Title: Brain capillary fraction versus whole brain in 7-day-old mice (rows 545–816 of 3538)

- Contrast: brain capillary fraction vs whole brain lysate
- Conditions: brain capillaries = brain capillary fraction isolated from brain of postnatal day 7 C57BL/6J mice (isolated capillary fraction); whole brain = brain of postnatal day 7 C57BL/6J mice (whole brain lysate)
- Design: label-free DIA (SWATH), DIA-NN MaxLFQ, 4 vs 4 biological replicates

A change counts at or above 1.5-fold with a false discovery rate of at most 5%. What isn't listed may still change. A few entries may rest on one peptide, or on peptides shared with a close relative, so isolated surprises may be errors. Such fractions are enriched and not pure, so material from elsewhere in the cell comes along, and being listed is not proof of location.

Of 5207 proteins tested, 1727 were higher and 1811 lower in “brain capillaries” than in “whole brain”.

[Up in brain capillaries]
- H1-4	8.8-fold
- Colgalt1	8.8-fold
- H4c1	8.6-fold
- Col12a1	8.6-fold
- Slc19a1	8.6-fold
- Eng	8.6-fold
- Lama2	8.5-fold
- Prcp	8.5-fold
- Hsd17b11	8.5-fold
- H3-5/H3c1/H3c2/…	8.5-fold
- Prelp	8.5-fold
- Ints14	8.5-fold
- Uaca	8.4-fold
- Npr3	8.4-fold
- Myl1/Myl3	8.4-fold
- Arid2	8.3-fold
- Stom	8.3-fold
- H2bc7/H2bc9/H2bc4/…	8.3-fold
- Itga6	8.2-fold
- Anxa6	8.2-fold
- Myo1b	8.1-fold
- Abcg2	8.1-fold
- H1-0	8.1-fold
- Flna	8-fold
- Myl12b/Myl9	8-fold
- H2ax	8-fold
- Esyt2	8-fold
- Igf2	8-fold
- Itga2	7.9-fold
- Slc22a8	7.8-fold
- P3h1	7.8-fold
- Tram1	7.8-fold
- Plp2	7.8-fold
- Itih5	7.8-fold
- H2ac4/H2ac6/H2ac7/…	7.8-fold
- Man2a1	7.7-fold
- Cyp4f13	7.7-fold
- Cavin2	7.6-fold
- Cyp20a1	7.6-fold
- Rasip1	7.6-fold
- Vim	7.5-fold
- Plod1	7.5-fold
- Abca9	7.5-fold
- Slc17a5	7.5-fold
- Maz	7.5-fold
- Taf9b	7.5-fold
- Dhrsx	7.4-fold
- Fkbp10	7.4-fold
- Rcn3	7.4-fold
- Heph	7.4-fold
- Tcirg1	7.4-fold
- Cpt1a	7.3-fold
- F11r	7.3-fold
- Stab1	7.3-fold
- Igfbp7	7.3-fold
- Notch3	7.3-fold
- Gatad2a	7.2-fold
- S100a11	7.2-fold
- Elapor1	7.2-fold
- Ahsa2	7.2-fold
- H2az1/H2az2	7.2-fold
- Myadm	7.1-fold
- Dpp4	7.1-fold
- Mrc2	7.1-fold
- Frem2	7.1-fold
- Arap3	7.1-fold
- Lmf2	7-fold
- Pon2	7-fold
- Erbb4	7-fold
- Tmem119	7-fold
- Pttg1ip	7-fold
- M6pr	6.8-fold
- Cenpa	6.8-fold
- Actl6a	6.8-fold
- Fgg	6.8-fold
- Wls	6.7-fold
- Cmtm6	6.7-fold
- Lpcat3	6.7-fold
- Lama5	6.6-fold
- S100a10	6.6-fold
- Slc50a1	6.6-fold
- Dgkg	6.6-fold
- Ephx1	6.6-fold
- Dock6	6.6-fold
- Ltbp4	6.5-fold
- Ech1	6.5-fold
- Sqor	6.5-fold
- Pdlim7	6.5-fold
- Kdr	6.5-fold
- Slco1a4	6.5-fold
- Steap3	6.5-fold
- Slc1a5	6.5-fold

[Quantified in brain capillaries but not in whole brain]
- Znf280c	4/4 replicates
- Emp3	4/4 replicates
- Exosc3	4/4 replicates
- Abcd4	4/4 replicates
- Larp4b	4/4 replicates
- Septin10	4/4 replicates
- Tgfb1	4/4 replicates
- Loxl2	4/4 replicates
- Hfe	4/4 replicates
- Robo4	4/4 replicates
- Ss18	4/4 replicates
- Taf5	4/4 replicates
- Brd7	4/4 replicates
- Itga10	4/4 replicates
- Txk	4/4 replicates
- Dnajc1	4/4 replicates
- Col4a4	4/4 replicates
- Oas1a	4/4 replicates
- Rhbdf1	4/4 replicates
- Tanc1	4/4 replicates
- Cgas	4/4 replicates
- P3h3	4/4 replicates
- Rgl2	4/4 replicates
- Calhm2	4/4 replicates
- Tm4sf1	4/4 replicates
- Mdn1	4/4 replicates
- Il2rg	4/4 replicates
- Stx2	4/4 replicates
- Osmr	4/4 replicates
- Cyp4f16	4/4 replicates
- Stag1	4/4 replicates
- Sap30	4/4 replicates
- Nsmce3	4/4 replicates
- Mpo	4/4 replicates
- Smc6	4/4 replicates
- Abcc6	4/4 replicates
- Lrrc32	4/4 replicates
- Actr8	4/4 replicates
- Znf431/Zfp2/Znf329/…	4/4 replicates
- Snip1	4/4 replicates
- Tlr12	4/4 replicates
- Rfc1	4/4 replicates

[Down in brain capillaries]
- Uba1	8.2-fold
- Gng7	8.2-fold
- Ddah2/Ddah1	8.2-fold
- Pcp4l1	8.2-fold
- Dpysl2	8.1-fold
- Usp5	8.1-fold
- Ntrk2	8.1-fold
- Aldh1l2/Aldh1l1	8.1-fold
- Ppp3ca	8.1-fold
- Ppme1	8.1-fold
- Znf428	8-fold
- Mif	8-fold
- Tubb2a/Tubb2b	8-fold
- Slc12a5	8-fold
- Prkacb	8-fold
- Ptprs	7.9-fold
- Fabp5	7.9-fold
- Rufy3	7.9-fold
- Cacnb3/Cacnb4/Cacnb1	7.8-fold
- Ddah1	7.8-fold
- Nrcam	7.8-fold
- Gabrg2	7.7-fold
- Cfl2	7.7-fold
- Nudt4/Nudt3	7.7-fold
- Pgam1	7.7-fold
- Adgrl1	7.7-fold
- Mapt	7.7-fold
- Syngr1	7.6-fold
- Aldoc	7.6-fold
- Hpca/Ncald	7.6-fold
- Bcan	7.6-fold
- Adap1	7.6-fold
- Cfl1	7.6-fold
- Lypla2	7.6-fold
- Tubb2b	7.6-fold
- Slc8a2	7.5-fold
- Cab39	7.5-fold
- Camk4	7.5-fold
- Naip5	7.5-fold
- Pebp1	7.4-fold
- Dpp6	7.4-fold
- Ckm/Ckb	7.4-fold
- Enoph1	7.4-fold
- Opcml	7.4-fold
- Pafah1b2	7.3-fold
- Arrb1	7.3-fold
- Txndc9	7.3-fold
- Cotl1	7.2-fold
- Tppp	7.1-fold
- Epb41l1	7.1-fold
- Mapk1	7.1-fold
- Ncam2	7.1-fold
- Gria3	7-fold
- Gpm6b	7-fold
- Ufc1	7-fold
- Mtcl3	6.9-fold
- Carhsp1	6.9-fold
- Ank2	6.9-fold
- Aldh1b1	6.9-fold
- Pfkm	6.9-fold
- Camkv	6.9-fold
- Ckb	6.8-fold
- Nrxn1	6.8-fold
- Tubb1/Tubb4b/Tubb5/…	6.8-fold
- Carmil1	6.8-fold
- Fdps	6.8-fold
- Ppp2r5d	6.8-fold
- Arf5	6.8-fold
- Nedd8	6.7-fold
- Scamp5	6.7-fold
- Mtpn	6.7-fold
- Arl3	6.7-fold
- Slc32a1	6.7-fold
- Hint1	6.7-fold
- Cse1l	6.7-fold
- Ppp3r1	6.7-fold
- Atxn10	6.7-fold
- Phyhipl	6.7-fold
- Tsn	6.7-fold
- Mdh1	6.6-fold
- Epb41/Epb41l1	6.6-fold
- Ptges3	6.6-fold
- Snx3	6.6-fold
- Casp3	6.5-fold
- Cdk5	6.5-fold
- Sncb	6.5-fold
- Nrxn2	6.4-fold
- Dstn	6.4-fold
- Me1	6.4-fold
- Coro1a	6.4-fold
- Aldh1l1	6.4-fold

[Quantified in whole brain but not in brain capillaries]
- Camsap1	4/4 replicates
- Fkbp1b	4/4 replicates
- Ca8	4/4 replicates
- Kcnd3	4/4 replicates
- Pts	4/4 replicates
- Kctd4	4/4 replicates
- Sorcs3	4/4 replicates
- Tmem74b	4/4 replicates
- Tbc1d19	4/4 replicates
- Gsdme	4/4 replicates
- Rcan1	4/4 replicates
- Slc6a3	4/4 replicates
- Gripap1	4/4 replicates
- Gramd1a	4/4 replicates
- Dcc	4/4 replicates
- Acss2	4/4 replicates
- Ube2b	4/4 replicates
- Pcbd1	4/4 replicates
- Tenm1	4/4 replicates
- Cd99l2	4/4 replicates
- Ptrhd1	4/4 replicates
- Zer1	4/4 replicates
- Trappc10	4/4 replicates
- Asap2/Asap1	4/4 replicates
- Ptp4a1	4/4 replicates
- Cacng8	4/4 replicates
- Bsn	4/4 replicates
- Fam241b	4/4 replicates
- Pcdhac2	4/4 replicates
- Cntnap1	4/4 replicates
- Jpt2	4/4 replicates
- Kcnip4	4/4 replicates
- Sgtb	4/4 replicates
- Tigar	4/4 replicates
- Lrfn3	4/4 replicates
- Epha7	4/4 replicates
- Cryl1	4/4 replicates
- Arhgap32	4/4 replicates
- Hcn2	4/4 replicates
- Rabggtb	4/4 replicates
- Rundc3b	4/4 replicates
- Ephb1	4/4 replicates
- Epha5/Epha7	4/4 replicates
- Uap1	4/4 replicates
- Slc6a7	4/4 replicates
- Smyd3	4/4 replicates
- Ralgps2	4/4 replicates